## Caenorhabditis elegans Fatty Acid/Retinol binding protein (far-8)

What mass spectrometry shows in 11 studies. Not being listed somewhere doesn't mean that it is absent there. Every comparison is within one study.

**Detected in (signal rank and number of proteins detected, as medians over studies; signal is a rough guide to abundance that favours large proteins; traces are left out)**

• young adult  rank 2000 of 5200 (2 studies)
• whole organism  rank 2100 of 4500 (3 studies, 1800 to 2200)
• whole body  rank 2800 of 5100 (3 studies, 2400 to 3400)
• whole animal  rank 3100 of 5200 (2 studies, 2500 to 3700)

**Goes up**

• whole adult Caenorhabditis elegans worms fed E. coli HT115 | adult day 12 vs adult day 2, both control RNAi | 2-fold (n=5)

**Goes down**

• whole 4-day-old adult Caenorhabditis elegans EG1285 unc-47p::GFP GABAergic reporter worms | 200 µg/mL silica nanoparticles vs water mock control | 2.8-fold (n=6)
• 1-day-old adult Caenorhabditis elegans wild-type worms | cisplatin (300 ug/ml, 6 h) vs untreated | 1.5-fold (n=4)